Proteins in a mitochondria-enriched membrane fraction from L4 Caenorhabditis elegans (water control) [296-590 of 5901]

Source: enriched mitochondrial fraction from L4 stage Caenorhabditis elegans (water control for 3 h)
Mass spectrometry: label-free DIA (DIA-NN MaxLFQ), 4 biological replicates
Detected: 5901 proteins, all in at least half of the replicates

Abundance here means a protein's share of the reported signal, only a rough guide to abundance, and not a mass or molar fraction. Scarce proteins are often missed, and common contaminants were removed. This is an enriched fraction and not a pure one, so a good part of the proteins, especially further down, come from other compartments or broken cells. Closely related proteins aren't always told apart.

iars-1 (Isoleucine--tRNA ligase, cytoplasmic): 0.041%; Y45G12B.1 (NADH-ubiquinone oxidoreductase 75 kDa subunit, mitochondrial): 0.041%; C02B10.4 (RRM domain-containing protein): 0.041%; W02F12.5 (Dihydrolipoyllysine-residue succinyltransferase component of 2-oxoglutarate dehydrogenase complex, mitochondrial): 0.041%; spcs-2 (Signal peptidase complex subunit 2): 0.041%; cyc-2.1 (Cytochrome c 2.1): 0.041%; eif-3.E (Eukaryotic translation initiation factor 3 subunit E): 0.041%; F10G7.8 (PCI domain-containing protein): 0.04%; R10E11.2 (V-type proton ATPase 16 kDa proteolipid subunit c 3): 0.04%; R12E2.13: 0.04%; F59C6.5 (NADH dehydrogenase [ubiquinone] 1 beta subcomplex subunit 10): 0.04%; Y54G2A.2a (GB1\/RHD3-type G domain-containing protein): 0.04%; phy-2 (Prolyl 4-hydroxylase subunit alpha-2): 0.04%; mars-1 (Methionine--tRNA ligase, cytoplasmic): 0.04%; F37C12.7 (long-chain-fatty-acid-CoA ligase): 0.04%; fat-1 (Omega-3 fatty acid desaturase fat-1): 0.04%; imp-2 (Intramembrane protease 2): 0.04%; F12F6.6: 0.04%; C44F1.3 (Galectin): 0.039%; plp-1 (Transcriptional activator plp-1): 0.039%; pgl-3 (Guanyl-specific ribonuclease pgl-3): 0.039%; Y46G5A.17 (Carnitine O-palmitoyltransferase): 0.039%; Y76A2B.3 (Long-chain-fatty-acid--CoA ligase): 0.039%; Y53G8AL.2 (NmrA domain-containing protein): 0.039%; cct-8 (T-complex protein 1 subunit theta): 0.038%.
Y66D12A.19: 0.038%; sel-9 (Suppressor/enhancer of lin-12 protein 9): 0.038%; Y71F9B.3 (Receptor expression-enhancing protein): 0.038%; ftt-2 (14-3-3-like protein 2): 0.038%; vha-1 (V-type proton ATPase 16 kDa proteolipid subunit c 1): 0.038%; C52D10.13 (Col_cuticle_N domain-containing protein): 0.038%; dim-1 (Disorganized muscle protein 1): 0.037%; Y48G8AL.11a: 0.037%; cpz-1 (Cathepsin Z-1): 0.037%; nduv-2 (Probable NADH dehydrogenase [ubiquinone] flavoprotein 2, mitochondrial): 0.037%; F29C4.2 (COX6C domain-containing protein): 0.037%; glp-4 (Valine--tRNA ligase): 0.037%; nog-1 (Nucleolar GTP-binding protein 1): 0.037%; nol-56 (Nucleolar protein 56): 0.037%; ZK1058.4 (Coiled-coil domain-containing protein 47): 0.037%; dhs-3 (Protein dhs-3): 0.036%; eif-3.L (Eukaryotic translation initiation factor 3 subunit L): 0.036%; F01G10.1 (Transket_pyr domain-containing protein): 0.036%; K01D12.12 (glutathione S-transferase): 0.036%; Y56A3A.32a: 0.036%; C44B7.8: 0.036%; F58E10.3a (RNA helicase): 0.036%; icd-1 (Transcription factor BTF3 homolog): 0.036%; Y55F3AR.2 (Thioredoxin domain-containing protein): 0.036%; Y65B4BL.5a (Long-chain-fatty-acid--CoA ligase): 0.036%.
F44E5.1: 0.036%; aldo-2 (Fructose-bisphosphate aldolase 2): 0.035%; F35C5.6: 0.035%; F53F10.4a: 0.035%; cct-5 (T-complex protein 1 subunit epsilon): 0.035%; glh-4 (ATP-dependent RNA helicase glh-4): 0.035%; Y47G6A.15: 0.035%; C14B9.2 (Probable protein disulfide-isomerase A4): 0.035%; F58D5.1a: 0.035%; cct-4 (T-complex protein 1 subunit delta): 0.035%; rps-27A (Ubiquitin-like protein 1-ribosomal protein eS31 fusion protein): 0.035%; sdha-1 (Succinate dehydrogenase [ubiquinone] flavoprotein subunit, mitochondrial): 0.034%; vha-5 (V-type proton ATPase 116 kDa subunit a 2): 0.034%; F47G9.1 (GOLD domain-containing protein): 0.034%; gpb-1 (Guanine nucleotide-binding protein subunit beta-1): 0.034%; C24F3.1a (Translocating chain-associated membrane protein): 0.034%; Y71H10A.2 (Fatty acyl-CoA reductase): 0.034%; F52D1.1 (Gal_mutarotas_2 domain-containing protein): 0.034%; unc-87 (Protein unc-87): 0.034%; F10G7.2 (Staphylococcal nuclease domain-containing protein): 0.034%; asb-1 (ATP synthase F(0) complex subunit B1, mitochondrial): 0.034%; nkb-1 (Sodium/potassium-transporting ATPase subunit beta-1): 0.034%; gly-8 (Probable N-acetylgalactosaminyltransferase 8): 0.034%; C02B10.1 (Isovaleryl-CoA dehydrogenase, mitochondrial): 0.034%; F36A2.7: 0.034%.
pyc-1 (Pyruvate carboxylase 1): 0.034%; M01G5.3: 0.033%; erfa-1 (Eukaryotic peptide chain release factor subunit 1): 0.033%; T08B2.7a: 0.033%; F54A3.5 (MICOS complex subunit Mic10): 0.033%; F53F4.11: 0.033%; F26E4.8a (Tubulin alpha chain): 0.033%; T14G8.3: 0.033%; tomm-20 (Mitochondrial import receptor subunit TOM20 homolog): 0.033%; D2096.2a (PRA1 family protein): 0.033%; qars-1 (Probable glutamine--tRNA ligase): 0.033%; vha-14 (V-type proton ATPase subunit D): 0.033%; F33D11.10 (RNA helicase): 0.032%; Y7A5A.1 (FAD-binding PCMH-type domain-containing protein): 0.032%; rsp-3 (Probable splicing factor, arginine/serine-rich 3): 0.032%; acox-1.2 (Acyl-coenzyme A oxidase acox-1.2): 0.032%; vha-10 (Probable V-type proton ATPase subunit G): 0.032%; ndua-5 (Probable NADH dehydrogenase [ubiquinone] 1 alpha subcomplex subunit 5): 0.032%; M88.1 (UDP-glucuronosyltransferase): 0.032%; B0334.3a: 0.032%; W06A7.3b (Reticulon-like protein): 0.032%; C34F6.8 (Isocitrate dehydrogenase): 0.032%; K11H3.3 (Putative tricarboxylate transport protein, mitochondrial): 0.032%; Y71F9AL.9: 0.032%; asp-6 (Aspartic protease 6): 0.031%.
Y22D7AL.10 (10 kDa heat shock protein, mitochondrial): 0.031%; W02B12.15a (ZnF_CDGSH domain-containing protein): 0.031%; glh-1 (ATP-dependent RNA helicase glh-1): 0.031%; Y54E10BR.5 (Signal peptidase complex catalytic subunit SEC11): 0.031%; enol-1 (Enolase): 0.031%; ndua-12 (Probable NADH dehydrogenase [ubiquinone] 1 alpha subcomplex subunit 12): 0.031%; F57H12.1 (ADP-ribosylation factor): 0.031%; cct-3 (T-complex protein 1 subunit gamma): 0.031%; Y57G7A.10 (ER membrane protein complex subunit 2): 0.031%; K08E3.5a (UTP--glucose-1-phosphate uridylyltransferase): 0.031%; R07E3.1a: 0.031%; T10B5.5a (T-complex protein 1 subunit eta): 0.031%; C17G1.3a (UDP-glucuronosyltransferase): 0.03%; acox-1.1 (Acyl-coenzyme A oxidase acox-1.1): 0.03%; folt-2 (Folate-like transporter 2): 0.03%; aco-2 (Probable aconitate hydratase, mitochondrial): 0.03%; idha-1 (Probable isocitrate dehydrogenase [NAD] subunit alpha, mitochondrial): 0.03%; C53D5.6 (Importin N-terminal domain-containing protein): 0.03%; gas-1 (Probable NADH dehydrogenase [ubiquinone] iron-sulfur protein 2, mitochondrial): 0.03%; lec-3 (32 kDa beta-galactoside-binding lectin lec-3): 0.03%; mboa-6 (Lysophospholipid acyltransferase 5): 0.03%; W01B11.3 (Nop domain-containing protein): 0.03%; E04F6.3: 0.03%; Y66H1A.2a (Dolichol-phosphate mannosyltransferase subunit 1): 0.03%; nduo-1 (NADH-ubiquinone oxidoreductase chain 1): 0.03%.
copg-1 (Probable coatomer subunit gamma): 0.029%; Y25C1A.5 (Coatomer subunit beta): 0.029%; pgl-1 (Guanyl-specific ribonuclease pgl-1): 0.029%; snu-13 (Small nuclear ribonucleoprotein associated homolog 13): 0.029%; F57B10.5 (GOLD domain-containing protein): 0.029%; W06H8.1a: 0.029%; T21E8.1a: 0.029%; tomm-40 (Mitochondrial import receptor subunit TOM40 homolog): 0.029%; vem-1 (Protein vem-1): 0.029%; cct-2 (T-complex protein 1 subunit beta): 0.029%; eif-6 (Eukaryotic translation initiation factor 6): 0.029%; ttr-16 (Transthyretin-like protein 16): 0.029%; ZK829.4 (Glutamate dehydrogenase): 0.029%; Y54F10AM.5 (NADH dehydrogenase [ubiquinone] 1 alpha subcomplex subunit 8): 0.028%; T10E9.7 (NADH dehydrogenase [ubiquinone] iron-sulfur protein 3, mitochondrial): 0.028%; fat-7 (Delta(9)-fatty-acid desaturase fat-7): 0.028%; cct-6 (T-complex protein 1 subunit zeta): 0.028%; F01G4.2a: 0.028%; tbb-2 (Tubulin beta-2 chain): 0.028%; cdc-48.1 (Transitional endoplasmic reticulum ATPase homolog 1): 0.028%; E02D9.1 (KH domain-containing protein): 0.028%; C54G4.8 (Cytochrome c domain-containing protein): 0.028%; lrp-1 (Low-density lipoprotein receptor-related protein): 0.028%; Y105C5B.28a (Glutamine synthetase): 0.027%; goa-1 (Guanine nucleotide-binding protein G(o) subunit alpha): 0.027%.
H03A11.2: 0.027%; rsp-1 (Probable splicing factor, arginine/serine-rich 1): 0.027%; pfn-1 (Profilin-1): 0.027%; D2096.8: 0.027%; W03C9.3: 0.027%; Y54E10BL.5 (NADH dehydrogenase [ubiquinone] iron-sulfur protein 5): 0.027%; W04C9.4: 0.027%; nduf-7 (Probable NADH dehydrogenase [ubiquinone] iron-sulfur protein 7, mitochondrial): 0.027%; sdhb-1 (Succinate dehydrogenase [ubiquinone] iron-sulfur subunit, mitochondrial): 0.027%; M03B6.2 (MFS domain-containing protein): 0.027%; F13H8.7 (CN hydrolase domain-containing protein): 0.027%; cgh-1 (ATP-dependent RNA helicase cgh-1): 0.027%; rpt-2 (Probable 26S proteasome regulatory subunit 4): 0.027%; snb-1 (Synaptobrevin-1): 0.026%; hrpa-1 (Heterogeneous nuclear ribonucleoprotein A1): 0.026%; prp-19 (Pre-mRNA-processing factor 19): 0.026%; cup-2 (Derlin-1): 0.026%; kin-19 (Casein kinase I isoform alpha): 0.026%; larp-1 (La-related protein 1): 0.026%; Y92H12BR.3 (Uncharacterized protein Y92H12BR.3): 0.026%; T25C8.2 (Actin-5): 0.026%; Y54E10A.9b (RNA helicase): 0.026%; F59B1.2: 0.026%; T28C6.4 (Col_cuticle_N domain-containing protein): 0.026%; K09A9.2 (Ras-related protein Rab-14): 0.026%.
car-1 (Protein LSM14 homolog car-1): 0.026%; nst-1 (Guanine nucleotide-binding protein-like 3 homolog): 0.026%; M18.7a (FoP_duplication domain-containing protein): 0.025%; rho-1 (Ras-like GTP-binding protein rhoA): 0.025%; ZC155.1 (Annexin): 0.025%; C05C8.3 (Peptidylprolyl isomerase): 0.025%; col-71 (Cuticle collagen 71): 0.025%; lars-1 (Leucine--tRNA ligase): 0.025%; his-1 (Histone H4): 0.025%; snr-2 (Probable small nuclear ribonucleoprotein-associated protein B): 0.025%; F10E7.5 (Ribosome assembly factor mrt4): 0.025%; K12C11.1a (AMP_N domain-containing protein): 0.025%; F25D7.2 (Ubiquitin-like domain-containing protein): 0.025%; F25H2.4 (MPN domain-containing protein): 0.025%; col-38 (Cuticle collagen 38): 0.025%; F32H2.5 (Carrier domain-containing protein): 0.025%; myo-1 (Myosin-1): 0.025%; ZK1307.8 (Glucosidase 2 subunit beta): 0.024%; F56A8.3a: 0.024%; Y8G1A.2 (Innexin): 0.024%; myo-2 (Myosin-2): 0.024%; ogdh-1 (2-oxoglutarate dehydrogenase, mitochondrial): 0.024%; T02H6.11 (Cytochrome b-c1 complex subunit 7): 0.024%; Y63D3A.7 (NADH dehydrogenase [ubiquinone] 1 alpha subcomplex subunit 2): 0.024%; laf-1 (ATP-dependent RNA helicase laf-1): 0.024%.
R11A5.4a (Phosphoenolpyruvate carboxykinase (GTP)): 0.024%; epg-3 (Ectopic P granules protein 3): 0.024%; hadb-1 (Probable 3-ketoacyl-CoA thiolase): 0.024%; cnx-1 (Calnexin): 0.024%; manf-1 (Mesencephalic astrocyte-derived neurotrophic factor homolog): 0.024%; laat-1 (Lysosomal amino acid transporter 1): 0.024%; tpi-1 (Triosephosphate isomerase): 0.024%; paa-1 (Probable serine/threonine-protein phosphatase PP2A regulatory subunit): 0.024%; cpr-4 (Cathepsin B-like cysteine proteinase 4): 0.024%; K04G7.4a (NADH dehydrogenase [ubiquinone] 1 alpha subcomplex subunit 10, mitochondrial): 0.024%; mag-1 (Protein mago nashi homolog): 0.023%; Y63D3A.6b (J domain-containing protein): 0.023%; T19A6.2a (Nucleolar GTP-binding protein 2): 0.023%; K12H4.5 (Uncharacterized protein K12H4.5): 0.023%; acox-1.5 (Probable acyl-coenzyme A oxidase acox-1.5): 0.023%; hrpk-1 (Heterogeneous nuclear ribonucleoprotein K homolog): 0.023%; T04G9.3 (L-type lectin-like domain-containing protein): 0.023%; gyg-1 (Glycogenin-1): 0.023%; mel-32 (Serine hydroxymethyltransferase): 0.023%; T28D6.2 (Tubulin alpha chain): 0.023%; alh-13 (Probable delta-1-pyrroline-5-carboxylate synthase): 0.023%; pdha-1 (Probable pyruvate dehydrogenase E1 component subunit alpha, mitochondrial): 0.023%; Y59A8B.7: 0.023%; sucl-1 (Succinate--CoA ligase [ADP/GDP-forming] subunit alpha, mitochondrial): 0.023%; W10C8.5 (Arginine kinase): 0.023%.
C06B3.3 (Cytochrome P450 family): 0.023%; F38A1.8 (SRP54 domain-containing protein): 0.023%; rpt-6 (26S proteasome regulatory subunit 8): 0.023%; C30H7.2a (Thioredoxin domain-containing protein): 0.023%; eif-2beta (Eukaryotic translation initiation factor 2 subunit 2): 0.023%; F46H5.7c: 0.023%; C44B7.9: 0.023%; C44B7.10 (Acetyl-CoA hydrolase): 0.023%; C55B6.2 (J domain-containing protein): 0.023%; Y43F8C.13 (Nucleoside hydrolase): 0.022%; Y37D8A.2 (Putative phospholipase B-like 1): 0.022%; stim-1 (Stromal interaction molecule 1): 0.022%; dbt-1 (Lipoamide acyltransferase component of branched-chain alpha-keto acid dehydrogenase complex, mitochondrial): 0.022%; R07H5.8 (Adenosine kinase): 0.022%; ndub-7 (NADH dehydrogenase [ubiquinone] 1 beta subcomplex subunit 7): 0.022%; H17B01.4a (ER membrane protein complex subunit 1): 0.022%; W01A11.1a (Epoxide hydrolase): 0.022%; K06G5.1 (VWFA domain-containing protein): 0.022%; dnj-20 (DnaJ homolog dnj-20): 0.022%; asna-1 (ATPase asna-1): 0.022%; dars-1 (Aspartate--tRNA ligase, cytoplasmic): 0.022%; vha-9 (Probable V-type proton ATPase subunit F): 0.022%; dpy-23 (AP-2 complex subunit mu): 0.022%; F39B2.10: 0.022%; prmt-1 (Protein arginine N-methyltransferase 1): 0.022%.
C18E9.2a (Translocation protein SEC62): 0.022%; T10B10.2 (Peptidase_M16 domain-containing protein): 0.022%; F48E3.3: 0.022%; C01B4.9a (MFS domain-containing protein): 0.021%; mdh-1 (Malate dehydrogenase, cytoplasmic): 0.021%; Y17G7B.9 (PPIase cyclophilin-type domain-containing protein): 0.021%; ZK973.10 (NADH dehydrogenase [ubiquinone] iron-sulfur protein 4, mitochondrial): 0.021%; ran-1 (GTP-binding nuclear protein ran-1): 0.021%; C18E9.4 (NADH dehydrogenase [ubiquinone] 1 beta subcomplex subunit 3): 0.021%; C01G10.8 (Aha1_N domain-containing protein): 0.021%; Y71F9AL.17 (Coatomer subunit alpha): 0.021%; Y37E11AM.3b: 0.021%; F53A9.10: 0.021%; nucl-1 (Nucleolin homolog 1): 0.021%; slc-25a10 (Mitochondrial dicarboxylate carrier): 0.021%; pas-7 (Proteasome subunit alpha type-3): 0.021%; T21C9.5a: 0.021%; R06A4.8 (Glycogen debranching enzyme): 0.021%; C34E7.4: 0.021%; let-754 (Adenylate kinase): 0.021%; pyr-1 (Multifunctional protein pyr-1): 0.021%; F53A2.7: 0.021%; dkc-1 (Putative H/ACA ribonucleoprotein complex subunit 4): 0.021%; puf-12 (Pumilio domain-containing protein 12): 0.021%; dld-1 (Dihydrolipoyl dehydrogenase, mitochondrial): 0.021%.
F58F6.1 (Col_cuticle_N domain-containing protein): 0.02%; Y57G11C.10a (Rab GDP dissociation inhibitor): 0.02%; F53E2.2 (Actin-depolymerizing factor 1, isoforms a/b): 0.02%; atad-3 (ATPase family AAA domain-containing protein 3): 0.02%; C45B2.2: 0.02%; C16A3.5 (NADH dehydrogenase [ubiquinone] 1 beta subcomplex subunit 9): 0.02%; pyp-1 (Inorganic pyrophosphatase 1): 0.02%; Y76B12C.3a (Sep15_SelM domain-containing protein): 0.02%; Y48G9A.3 (TOG domain-containing protein): 0.02%; rrsr-1 (Ribosome biogenesis regulatory protein homolog): 0.02%; snr-7 (Probable small nuclear ribonucleoprotein G): 0.02%; F29B9.11: 0.02%; R151.2a (Ribose-phosphate diphosphokinase): 0.02%; dpy-5 (Cuticle collagen dpy-5): 0.02%; pmt-2 (Phosphoethanolamine N-methyltransferase 2): 0.02%; D1009.1a (long-chain-fatty-acid-CoA ligase): 0.02%; ztf-7 (Zinc finger protein ztf-7): 0.02%; C56G2.1d (Tudor domain-containing protein): 0.02%; immt-1 (MICOS complex subunit MIC60-1): 0.02%; nstp-4 (UDP-N-acetylglucosamine/UDP-N-acetylgalactosamine transporter nstp-4): 0.02%.